== Arabidopsis thaliana IDD4 – Protein indeterminate-domain 4, chloroplastic [Q8GYC1] ==

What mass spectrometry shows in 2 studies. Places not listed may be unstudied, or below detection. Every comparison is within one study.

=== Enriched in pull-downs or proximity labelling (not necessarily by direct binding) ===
• streptavidin pull-downs from Arabidopsis thaliana seedlings expressing RGA-TurboID vs streptavidin pull-downs from Arabidopsis thaliana seedlings expressing GFP-TurboID | RGA-TurboID pull-down vs GFP-TurboID control | quantified only in RGA-TurboID (n=3)
• GFP-trap pull-downs from nuclei of Arabidopsis thaliana shoot tissue | AP1 pull-down vs YFP alone | 5.4-fold (n=3)
• GFP-trap pull-downs from nuclei of Arabidopsis thaliana shoot tissue | CHR4 pull-down vs YFP alone | 7.6-fold (n=3)